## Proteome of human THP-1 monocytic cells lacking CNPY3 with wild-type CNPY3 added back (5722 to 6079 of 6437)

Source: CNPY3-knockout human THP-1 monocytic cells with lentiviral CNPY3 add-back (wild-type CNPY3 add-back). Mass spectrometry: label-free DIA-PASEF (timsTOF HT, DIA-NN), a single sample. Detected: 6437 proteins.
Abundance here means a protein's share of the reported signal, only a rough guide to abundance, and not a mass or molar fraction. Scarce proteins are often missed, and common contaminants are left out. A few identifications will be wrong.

POLR1H (DNA-directed RNA polymerase I subunit RPA12): 10 ppm; HSD11B1 (11-beta-hydroxysteroid dehydrogenase 1): 10 ppm; FAM117B (Protein FAM117B): 10 ppm; MTRF1 (Peptide chain release factor 1, mitochondrial): 10 ppm; PDE1B (Dual specificity calcium/calmodulin-dependent 3',5'-cyclic nucleotide phosphodiesterase 1B): 10 ppm; TMEM260 (Protein O-mannosyl-transferase TMEM260): 10 ppm; FBXO38 (F-box only protein 38): 10 ppm; SLC27A4 (Long-chain fatty acid transport protein 4): 10 ppm; C1orf43 (Protein C1orf43): 10 ppm; RAP1GAP2 (Rap1 GTPase-activating protein 2): 10 ppm; CTIF (CBP80/20-dependent translation initiation factor): 10 ppm; DIPK2A (Divergent protein kinase domain 2A): 10 ppm; FAAP100 (Fanconi anemia core complex-associated protein 100): 10 ppm; HACE1 (E3 ubiquitin-protein ligase HACE1): 10 ppm; PEX13 (Peroxisomal membrane protein PEX13): 9.9 ppm; MTFR1L (Mitochondrial fission regulator 1-like): 9.9 ppm; PLCB3 (1-phosphatidylinositol 4,5-bisphosphate phosphodiesterase beta-3): 9.9 ppm; HLCS (Biotin--protein ligase): 9.9 ppm; ZNF280C (Zinc finger protein 280C): 9.9 ppm; CCNL1 (Cyclin-L1): 9.9 ppm; LRP1 (Prolow-density lipoprotein receptor-related protein 1): 9.9 ppm; FAM8A1 (Protein FAM8A1): 9.9 ppm; MAP4K4 (Mitogen-activated protein kinase kinase kinase kinase 4): 9.9 ppm; LPXN (Leupaxin): 9.9 ppm; ARMC5 (Armadillo repeat-containing protein 5): 9.8 ppm; ARRDC1 (Arrestin domain-containing protein 1): 9.8 ppm; INTS6L (Integrator complex subunit 6-like): 9.8 ppm; SLC25A32 (Solute carrier family 25 member 32): 9.8 ppm; ZNF654 (Zinc finger protein 654): 9.8 ppm; DOCK6 (Dedicator of cytokinesis protein 6): 9.8 ppm.
PCLAF (PCNA-associated factor): 9.8 ppm; CHAC2 (Glutathione-specific gamma-glutamylcyclotransferase 2): 9.8 ppm; PAIP2 (Polyadenylate-binding protein-interacting protein 2): 9.8 ppm; PHKG2 (Phosphorylase b kinase gamma catalytic chain, liver/testis isoform): 9.8 ppm; SPICE1 (Spindle and centriole-associated protein 1): 9.8 ppm; GPBP1L1 (Vasculin-like protein 1): 9.8 ppm; TNXB (Tenascin-X): 9.7 ppm; CD300LF (CMRF35-like molecule 1): 9.7 ppm; MBNL3 (Muscleblind-like protein 3): 9.7 ppm; INO80B (INO80 complex subunit B): 9.7 ppm; SP2 (Transcription factor Sp2): 9.7 ppm; MAPKAP1 (Target of rapamycin complex 2 subunit MAPKAP1): 9.7 ppm; WDR35 (WD repeat-containing protein 35): 9.7 ppm; RTEL1 (Regulator of telomere elongation helicase 1): 9.7 ppm; DENND2D (DENN domain-containing protein 2D): 9.7 ppm; MEFV (Pyrin): 9.7 ppm; MVB12B (Multivesicular body subunit 12B): 9.7 ppm; TIMM17A (Mitochondrial import inner membrane translocase subunit Tim17-A): 9.7 ppm; ZBTB21 (Zinc finger and BTB domain-containing protein 21): 9.7 ppm; SERINC1 (Serine incorporator 1): 9.7 ppm; ALDH7A1 (Alpha-aminoadipic semialdehyde dehydrogenase): 9.7 ppm; YPEL5 (Protein yippee-like 5): 9.7 ppm; GPSM1 (G-protein-signaling modulator 1): 9.7 ppm; CHPF (Chondroitin sulfate synthase 2): 9.7 ppm; CRTC3 (CREB-regulated transcription coactivator 3): 9.6 ppm; MYO19 (Unconventional myosin-XIX): 9.6 ppm; NAGPA (N-acetylglucosamine-1-phosphodiester alpha-N-acetylglucosaminidase): 9.6 ppm; LRR1 (Leucine-rich repeat protein 1): 9.6 ppm; LRP8 (Low-density lipoprotein receptor-related protein 8): 9.6 ppm; B3GLCT (Beta-1,3-glucosyltransferase): 9.6 ppm.
ERO1B (ERO1-like protein beta): 9.6 ppm; MRS2 (Magnesium transporter MRS2 homolog, mitochondrial): 9.6 ppm; PTPRS (Receptor-type tyrosine-protein phosphatase S): 9.6 ppm; RBIS (Ribosomal biogenesis factor): 9.6 ppm; EMC10 (ER membrane protein complex subunit 10): 9.5 ppm; DFFB (DNA fragmentation factor subunit beta): 9.5 ppm; ZFAND6 (AN1-type zinc finger protein 6): 9.5 ppm; TAF2 (Transcription initiation factor TFIID subunit 2): 9.5 ppm; CCNH (Cyclin-H): 9.5 ppm; HEATR5A (HEAT repeat-containing protein 5A): 9.5 ppm; PFKFB3 (6-phosphofructo-2-kinase/fructose-2,6-bisphosphatase 3): 9.5 ppm; YBEY (Endoribonuclease YbeY): 9.5 ppm; PDE4DIP (Myomegalin): 9.5 ppm; AP5B1 (AP-5 complex subunit beta-1): 9.5 ppm; SLC39A6 (Zinc transporter ZIP6): 9.5 ppm; DIAPH3 (Protein diaphanous homolog 3): 9.5 ppm; ENDOG (Endonuclease G, mitochondrial): 9.4 ppm; RBL1 (Retinoblastoma-like protein 1): 9.4 ppm; MAN1B1 (Endoplasmic reticulum mannosyl-oligosaccharide 1,2-alpha-mannosidase): 9.4 ppm; ETV3 (ETS translocation variant 3): 9.4 ppm; DHRS11 (Dehydrogenase/reductase SDR family member 11): 9.4 ppm; CAMK1D (Calcium/calmodulin-dependent protein kinase type 1D): 9.4 ppm; GCC1 (GRIP and coiled-coil domain-containing protein 1): 9.4 ppm; PIBF1 (Progesterone-induced-blocking factor 1): 9.4 ppm; ZNF189 (Zinc finger protein 189): 9.4 ppm; SZT2 (KICSTOR complex protein SZT2): 9.4 ppm; SNX4 (Sorting nexin-4): 9.4 ppm; MSL3B (MSL complex subunit 3B): 9.4 ppm; MED13 (Mediator of RNA polymerase II transcription subunit 13): 9.4 ppm; CEP350 (Centrosome-associated protein 350): 9.4 ppm.
RPS6KA4 (Ribosomal protein S6 kinase alpha-4): 9.4 ppm; TTF1 (Transcription termination factor 1): 9.4 ppm; GTF2H5 (General transcription factor IIH subunit 5): 9.4 ppm; TTC19 (Tetratricopeptide repeat protein 19, mitochondrial): 9.4 ppm; RPS6KA5 (Ribosomal protein S6 kinase alpha-5): 9.3 ppm; PIGG (GPI ethanolamine phosphate transferase 2, catalytic subunit): 9.3 ppm; ARL2BP (ADP-ribosylation factor-like protein 2-binding protein): 9.3 ppm; WT1 (Wilms tumor protein): 9.3 ppm; UCKL1 (Uridine-cytidine kinase-like 1): 9.3 ppm; NFXL1 (NF-X1-type zinc finger protein NFXL1): 9.3 ppm; TCF3 (Transcription factor E2-alpha): 9.3 ppm; EDEM2 (ER degradation-enhancing alpha-mannosidase-like protein 2): 9.3 ppm; MICALL1 (MICAL-like protein 1): 9.3 ppm; FABP3 (Fatty acid-binding protein, heart): 9.3 ppm; TAF1D (TATA box-binding protein-associated factor RNA polymerase I subunit D): 9.3 ppm; ADAT3 (Probable inactive tRNA-specific adenosine deaminase-like protein 3): 9.3 ppm; ACBD6 (Acyl-CoA-binding domain-containing protein 6): 9.3 ppm; HSPBAP1 (HSPB1-associated protein 1): 9.2 ppm; MTIF3 (Translation initiation factor IF-3, mitochondrial): 9.2 ppm; FIRRM (FIGNL1-interacting regulator of recombination and mitosis): 9.2 ppm; MELTF (Melanotransferrin): 9.2 ppm; FYN (Tyrosine-protein kinase Fyn): 9.2 ppm; MIF4GD (MIF4G domain-containing protein): 9.2 ppm; SNAPC4 (snRNA-activating protein complex subunit 4): 9.2 ppm; ITGAM (Integrin alpha-M): 9.2 ppm; FRA10AC1 (Protein FRA10AC1): 9.2 ppm; NMRAL1 (NmrA-like family domain-containing protein 1): 9.2 ppm; BCAS3 (BCAS3 microtubule associated cell migration factor): 9.2 ppm; CCM2 (Cerebral cavernous malformations 2 protein): 9.2 ppm; KIF20A (Kinesin-like protein KIF20A): 9.1 ppm.
NME4 (Nucleoside diphosphate kinase, mitochondrial): 9.1 ppm; PHACTR2 (Phosphatase and actin regulator 2): 9.1 ppm; PUS10 (tRNA pseudouridine synthase Pus10): 9.1 ppm; SEMA4A (Semaphorin-4A): 9.1 ppm; CHPF2 (Chondroitin sulfate glucuronyltransferase): 9.1 ppm; SNX8 (Sorting nexin-8): 9.1 ppm; PECR (Peroxisomal trans-2-enoyl-CoA reductase): 9.1 ppm; MOB2 (MOB kinase activator 2): 9.1 ppm; CCDC50 (Coiled-coil domain-containing protein 50): 9.1 ppm; FUT8 (Alpha-(1,6)-fucosyltransferase): 9.1 ppm; MVP (Major vault protein): 9.1 ppm; PPM1L (Protein phosphatase 1L): 9.1 ppm; HAUS7 (HAUS augmin-like complex subunit 7): 9.1 ppm; MIB1 (E3 ubiquitin-protein ligase MIB1): 9.1 ppm; TOX2 (TOX high mobility group box family member 2): 9 ppm; EEPD1 (Endonuclease/exonuclease/phosphatase family domain-containing protein 1): 9 ppm; ATP8B4 (Probable phospholipid-transporting ATPase IM): 9 ppm; ZNF668 (Zinc finger protein 668): 9 ppm; APOBEC3G (DNA dC->dU-editing enzyme APOBEC-3G): 9 ppm; PMS1 (PMS1 protein homolog 1): 9 ppm; LRRC14 (Leucine-rich repeat-containing protein 14): 8.9 ppm; CDC42EP3 (Cdc42 effector protein 3): 8.9 ppm; FDX2 (Ferredoxin-2, mitochondrial): 8.9 ppm; DSN1 (Kinetochore-associated protein DSN1 homolog): 8.9 ppm; TRAPPC6B (Trafficking protein particle complex subunit 6B): 8.9 ppm; ZBTB14 (Zinc finger and BTB domain-containing protein 14): 8.9 ppm; CES2 (Cocaine esterase): 8.9 ppm; GRK6 (G protein-coupled receptor kinase 6): 8.9 ppm; CUL9 (Cullin-9): 8.9 ppm; ITGB7 (Integrin beta-7): 8.9 ppm.
LDLR (Low-density lipoprotein receptor): 8.9 ppm; SLC9A1 (Sodium/hydrogen exchanger 1): 8.9 ppm; C4A (Complement C4-A): 8.9 ppm; KCTD18 (BTB/POZ domain-containing protein KCTD18): 8.9 ppm; PACSIN1 (Protein kinase C and casein kinase substrate in neurons protein 1): 8.9 ppm; GOLGA5 (Golgin subfamily A member 5): 8.8 ppm; ZNF48 (Zinc finger protein 48): 8.8 ppm; CNOT6 (CCR4-NOT transcription complex subunit 6): 8.8 ppm; CENPI (Centromere protein I): 8.8 ppm; SYNJ1 (Synaptojanin-1): 8.8 ppm; ARHGEF40 (Rho guanine nucleotide exchange factor 40): 8.8 ppm; TWSG1 (Twisted gastrulation protein homolog 1): 8.8 ppm; ENG (Endoglin): 8.8 ppm; COX15 (Heme A synthase COX15): 8.8 ppm; SECISBP2 (Selenocysteine insertion sequence-binding protein 2): 8.7 ppm; BTN2A1 (Butyrophilin subfamily 2 member A1): 8.7 ppm; CELSR1 (Cadherin EGF LAG seven-pass G-type receptor 1): 8.7 ppm; SDHC (Succinate dehydrogenase cytochrome b560 subunit, mitochondrial): 8.7 ppm; RHPN2 (Rhophilin-2): 8.7 ppm; N4BP1 (NEDD4-binding protein 1): 8.7 ppm; AKNA (Microtubule organization protein AKNA): 8.7 ppm; METAP1D (Methionine aminopeptidase 1D, mitochondrial): 8.7 ppm; ITM2C (Integral membrane protein 2C): 8.7 ppm; PRKAR2B (cAMP-dependent protein kinase type II-beta regulatory subunit): 8.7 ppm; NXT1 (NTF2-related export protein 1): 8.7 ppm; KBTBD4 (Kelch repeat and BTB domain-containing protein 4): 8.7 ppm; ADNP2 (Activity-dependent neuroprotector homeobox protein 2): 8.7 ppm; NEDD4L (E3 ubiquitin-protein ligase NEDD4-like): 8.7 ppm; SH2B2 (SH2B adapter protein 2): 8.7 ppm; DIP2A (Disco-interacting protein 2 homolog A): 8.6 ppm.
ZKSCAN8 (Zinc finger protein with KRAB and SCAN domains 8): 8.6 ppm; SLC17A5 (Sialin): 8.6 ppm; NUFIP1 (FMR1-interacting protein NUFIP1): 8.6 ppm; RTTN (Rotatin): 8.6 ppm; SLC7A11 (Cystine/glutamate transporter): 8.6 ppm; GATAD1 (GATA zinc finger domain-containing protein 1): 8.6 ppm; SUPT20H (Transcription factor SPT20 homolog): 8.6 ppm; DPY19L1 (Protein C-mannosyl-transferase DPY19L1): 8.6 ppm; PARD3 (Partitioning defective 3 homolog): 8.6 ppm; OSBPL11 (Oxysterol-binding protein-related protein 11): 8.6 ppm; KCTD10 (BTB/POZ domain-containing adapter for CUL3-mediated RhoA degradation protein 3): 8.6 ppm; CD14 (Monocyte differentiation antigen CD14): 8.6 ppm; PPIP5K1 (Inositol hexakisphosphate and diphosphoinositol-pentakisphosphate kinase 1): 8.6 ppm; DEPDC5 (GATOR1 complex protein DEPDC5): 8.6 ppm; POMGNT2 (Protein O-linked-mannose beta-1,4-N-acetylglucosaminyltransferase 2): 8.6 ppm; PAGR1 (PAXIP1-associated glutamate-rich protein 1): 8.6 ppm; C14orf119 (Uncharacterized protein C14orf119): 8.5 ppm; ADAT2 (tRNA-specific adenosine deaminase 2): 8.5 ppm; HMOX1 (Heme oxygenase 1): 8.5 ppm; ZSWIM8 (Zinc finger SWIM domain-containing protein 8): 8.5 ppm; NEIL3 (Endonuclease 8-like 3): 8.5 ppm; KHNYN (Protein KHNYN): 8.5 ppm; SUOX (Sulfite oxidase, mitochondrial): 8.5 ppm; CNTRL (Centriolin): 8.5 ppm; YIPF6 (Protein YIPF6): 8.5 ppm; ATXN1 (Ataxin-1): 8.5 ppm; TEP1 (Telomerase protein component 1): 8.4 ppm; KIF3A (Kinesin-like protein KIF3A): 8.4 ppm; ENGASE (Cytosolic endo-beta-N-acetylglucosaminidase): 8.4 ppm; ZNF507 (Zinc finger protein 507): 8.4 ppm.
IVNS1ABP (Influenza virus NS1A-binding protein): 8.4 ppm; ARL11 (ADP-ribosylation factor-like protein 11): 8.4 ppm; TMOD1 (Tropomodulin-1): 8.4 ppm; TRIM72 (Tripartite motif-containing protein 72): 8.4 ppm; STYX (Serine/threonine/tyrosine-interacting protein): 8.4 ppm; MAPK12 (Mitogen-activated protein kinase 12): 8.4 ppm; HOXA13 (Homeobox protein Hox-A13): 8.3 ppm; MPP7 (MAGUK p55 subfamily member 7): 8.3 ppm; MTMR10 (Myotubularin-related protein 10): 8.3 ppm; APPBP2 (Amyloid protein-binding protein 2): 8.3 ppm; RGP1 (RAB6A-GEF complex partner protein 2): 8.3 ppm; SELENOO (Protein adenylyltransferase SelO, mitochondrial): 8.3 ppm; AMBRA1 (Activating molecule in BECN1-regulated autophagy protein 1): 8.3 ppm; RIMOC1 (RAB7A-interacting MON1-CCZ1 complex subunit 1): 8.3 ppm; NCR3LG1 (Natural cytotoxicity triggering receptor 3 ligand 1): 8.3 ppm; SENP7 (Sentrin-specific protease 7): 8.3 ppm; ULK3 (Serine/threonine-protein kinase ULK3): 8.3 ppm; PUS3 (tRNA pseudouridine(38/39) synthase): 8.3 ppm; WDR45B (WD repeat domain phosphoinositide-interacting protein 3): 8.3 ppm; SH3PXD2B (SH3 and PX domain-containing protein 2B): 8.3 ppm; STIL (SCL-interrupting locus protein): 8.3 ppm; PRDM10 (PR domain zinc finger protein 10): 8.3 ppm; NCOA7 (Nuclear receptor coactivator 7): 8.2 ppm; CASKIN2 (Caskin-2): 8.2 ppm; JMY (Junction-mediating and -regulatory protein): 8.2 ppm; MTMR12 (Myotubularin-related protein 12): 8.2 ppm; ELMOD2 (ELMO domain-containing protein 2): 8.2 ppm; UNC5C (Netrin receptor UNC5C): 8.2 ppm; SHKBP1 (SH3KBP1-binding protein 1): 8.2 ppm; CCR2 (C-C chemokine receptor type 2): 8.2 ppm.
BACH1 (Transcription regulator protein BACH1): 8.2 ppm; TP53I3 (Quinone oxidoreductase PIG3): 8.2 ppm; RIOX2 (Ribosomal oxygenase 2): 8.2 ppm; ARHGAP11A (Rho GTPase-activating protein 11A): 8.2 ppm; FERRY3 (Ferry endosomal RAB5 effector complex subunit 3): 8.2 ppm; CHCHD6 (MICOS complex subunit MIC25): 8.2 ppm; DNAH3 (Dynein axonemal heavy chain 3): 8.2 ppm; NECAP1 (Adaptin ear-binding coat-associated protein 1): 8.2 ppm; MRPL33 (Large ribosomal subunit protein bL33m): 8.2 ppm; FYCO1 (FYVE and coiled-coil domain-containing protein 1): 8.1 ppm; ZNF521 (Zinc finger protein 521): 8.1 ppm; TRIM45 (E3 ubiquitin-protein ligase TRIM45): 8.1 ppm; WDR54 (WD repeat-containing protein 54): 8.1 ppm; TMT1A (Thiol S-methyltransferase TMT1A): 8.1 ppm; CIC (Protein capicua homolog): 8.1 ppm; BIRC5 (Baculoviral IAP repeat-containing protein 5): 8.1 ppm; SRXN1 (Sulfiredoxin-1): 8.1 ppm; TICRR (Treslin): 8.1 ppm; ANAPC10 (Anaphase-promoting complex subunit 10): 8.1 ppm; ABL1 (Tyrosine-protein kinase ABL1): 8.1 ppm; MFN1 (Mitofusin-1): 8 ppm; ANKRD50 (Ankyrin repeat domain-containing protein 50): 8 ppm; PEX26 (Peroxisome assembly protein 26): 8 ppm; CENPS (Centromere protein S): 8 ppm; FAT1 (Protocadherin Fat 1): 8 ppm; NHEJ1 (Non-homologous end-joining factor 1): 8 ppm; PTAR1 (Protein prenyltransferase alpha subunit repeat-containing protein 1): 8 ppm; TUBE1 (Tubulin epsilon chain): 8 ppm; CYB5R4 (Cytochrome b5 reductase 4): 8 ppm; TUBB2A (Tubulin beta-2A chain): 8 ppm.
BOLA3 (BolA-like protein 3): 8 ppm; HS1BP3 (HCLS1-binding protein 3): 8 ppm; FNBP1L (Formin-binding protein 1-like): 7.9 ppm; TFEB (Transcription factor EB): 7.9 ppm; DCAF10 (DDB1- and CUL4-associated factor 10): 7.9 ppm; ATPAF2 (ATP synthase mitochondrial F1 complex assembly factor 2): 7.9 ppm; TYW3 (tRNA wybutosine-synthesizing protein 3 homolog): 7.9 ppm; BRIP1 (Fanconi anemia group J protein): 7.9 ppm; SVIL (Supervillin): 7.9 ppm; DAB2 (Disabled homolog 2): 7.8 ppm; SLC4A2 (Anion exchange protein 2): 7.8 ppm; KMT5C (Histone-lysine N-methyltransferase KMT5C): 7.8 ppm; ATP11A (Phospholipid-transporting ATPase IH): 7.8 ppm; BAZ2B (Bromodomain adjacent to zinc finger domain protein 2B): 7.8 ppm; CISD3 (CDGSH iron-sulfur domain-containing protein 3, mitochondrial): 7.8 ppm; TOP1MT (DNA topoisomerase I, mitochondrial): 7.8 ppm; TRAPPC9 (Trafficking protein particle complex subunit 9): 7.8 ppm; PACS1 (Phosphofurin acidic cluster sorting protein 1): 7.8 ppm; TENT4B (Terminal nucleotidyltransferase 4B): 7.8 ppm; ITSN1 (Intersectin-1): 7.8 ppm; ZNF3 (Zinc finger protein 3): 7.7 ppm; SMG1 (Serine/threonine-protein kinase SMG1): 7.7 ppm; SASS6 (Spindle assembly abnormal protein 6 homolog): 7.7 ppm; ADARB1 (Double-stranded RNA-specific editase 1): 7.7 ppm; TMEM106A (Transmembrane protein 106A): 7.7 ppm; NOTCH2 (Neurogenic locus notch homolog protein 2): 7.7 ppm; CYBB (NADPH oxidase 2): 7.7 ppm; PRKAB2 (5'-AMP-activated protein kinase subunit beta-2): 7.7 ppm; BLTP3B (Bridge-like lipid transfer protein family member 3B): 7.7 ppm; BORCS6 (BLOC-1-related complex subunit 6): 7.7 ppm.
UQCC3 (Ubiquinol-cytochrome-c reductase complex assembly factor 3): 7.7 ppm; MAPK8 (Mitogen-activated protein kinase 8): 7.6 ppm; RSPRY1 (RING finger and SPRY domain-containing protein 1): 7.6 ppm; SELENOS (Selenoprotein S): 7.6 ppm; CFAP36 (Cilia- and flagella-associated protein 36): 7.6 ppm; HJURP (Holliday junction recognition protein): 7.6 ppm; MGRN1 (E3 ubiquitin-protein ligase MGRN1): 7.6 ppm; MTERF4 (Transcription termination factor 4, mitochondrial): 7.6 ppm; RETREG2 (Reticulophagy regulator 2): 7.6 ppm; HMGXB4 (HMG domain-containing protein 4): 7.6 ppm; UCK1 (Uridine-cytidine kinase 1): 7.6 ppm; CEP192 (Centrosomal protein of 192 kDa): 7.6 ppm; EPC1 (Enhancer of polycomb homolog 1): 7.6 ppm; CFAP410 (Cilia- and flagella-associated protein 410): 7.6 ppm; KAT6A (Histone acetyltransferase KAT6A): 7.5 ppm; SUPT7L (STAGA complex 65 subunit gamma): 7.5 ppm; SOX12 (Transcription factor SOX-12): 7.5 ppm; GDAP1 (Ganglioside-induced differentiation-associated protein 1): 7.5 ppm; RGL2 (Ral guanine nucleotide dissociation stimulator-like 2): 7.5 ppm; SLC12A2 (Solute carrier family 12 member 2): 7.5 ppm; CBX2 (Chromobox protein homolog 2): 7.5 ppm; TXNL4B (Thioredoxin-like protein 4B): 7.5 ppm; ECM1 (Extracellular matrix protein 1): 7.5 ppm; SINHCAF (SIN3-HDAC complex-associated factor): 7.5 ppm; MTFMT (Methionyl-tRNA formyltransferase, mitochondrial): 7.5 ppm; HYCC1 (Hyccin): 7.5 ppm; NEU3 (Sialidase-3): 7.5 ppm; TRAPPC10 (Trafficking protein particle complex subunit 10): 7.5 ppm; TAF1C (TATA box-binding protein-associated factor RNA polymerase I subunit C): 7.5 ppm; ZNF106 (Zinc finger protein 106): 7.4 ppm.
CLTCL1 (Clathrin heavy chain 2): 7.4 ppm; TXNDC15 (Thioredoxin domain-containing protein 15): 7.4 ppm; RIC1 (Guanine nucleotide exchange factor subunit RIC1): 7.4 ppm; MAP2K6 (Dual specificity mitogen-activated protein kinase kinase 6): 7.4 ppm; TMTC3 (Protein O-mannosyl-transferase TMTC3): 7.4 ppm; PRR14L (Protein PRR14L): 7.3 ppm; C5orf24 (UPF0461 protein C5orf24): 7.3 ppm; CGN (Cingulin): 7.3 ppm; HENMT1 (Small RNA 2'-O-methyltransferase): 7.3 ppm; RENBP (N-acylglucosamine 2-epimerase): 7.3 ppm; LIAS (Lipoyl synthase, mitochondrial): 7.3 ppm; TRPS1 (Zinc finger transcription factor Trps1): 7.3 ppm; LZTR1 (Leucine-zipper-like transcriptional regulator 1): 7.3 ppm; SHARPIN (Sharpin): 7.2 ppm; SRC (Proto-oncogene tyrosine-protein kinase Src): 7.2 ppm; ZFYVE26 (Zinc finger FYVE domain-containing protein 26): 7.2 ppm; CLCN3 (H(+)/Cl(-) exchange transporter 3): 7.2 ppm; PITPNC1 (Cytoplasmic phosphatidylinositol transfer protein 1): 7.2 ppm; RAI1 (Retinoic acid-induced protein 1): 7.2 ppm; SOWAHD (Ankyrin repeat domain-containing protein SOWAHD): 7.2 ppm; NANP (N-acylneuraminate-9-phosphatase): 7.2 ppm; SIKE1 (Suppressor of IKBKE 1): 7.1 ppm; USP25 (Ubiquitin carboxyl-terminal hydrolase 25): 7.1 ppm; PRR11 (Proline-rich protein 11): 7.1 ppm; TMEM259 (Membralin): 7.1 ppm; PEX16 (Peroxisomal membrane protein PEX16): 7.1 ppm; E2F3 (Transcription factor E2F3): 7.1 ppm; SAMD4B (Protein Smaug homolog 2): 7.1 ppm.